Title: Homo sapiens Dopamine receptor interacting protein 4 (DRIP4)

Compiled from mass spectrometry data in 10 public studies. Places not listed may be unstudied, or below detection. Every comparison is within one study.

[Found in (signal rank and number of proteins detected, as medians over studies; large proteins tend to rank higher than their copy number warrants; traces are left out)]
• organotypic epidermis: rank 130 of 6700 (1 study)
• T2 cells: rank 120 of 4700 (1 study)
• craniopharyngioma: rank 250 of 5300 (1 study)
• TIG-3 cells: rank 310 of 6700 (1 study)
• coronary artery smooth muscle cells: rank 290 of 3800 (1 study)
• meningioma: rank 260 of 2100 (1 study)
• meninges: rank 330 of 2400 (1 study)
• kidney organoids: rank 2800 of 4200 (1 study)

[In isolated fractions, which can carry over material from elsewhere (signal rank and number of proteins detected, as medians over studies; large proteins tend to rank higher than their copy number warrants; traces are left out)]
• naive pluripotent stem cells, chromatin: rank 300 of 5600 (1 study)

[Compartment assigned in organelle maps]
• cytosol: HEK293 cells

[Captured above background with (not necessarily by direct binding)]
• streptavidin pull-downs of biotinylated proteins from human HEK293T cells; APEX2-HspB2 with equimolar HspB3 vs APEX2-NLS control: 2.7-fold (n=2)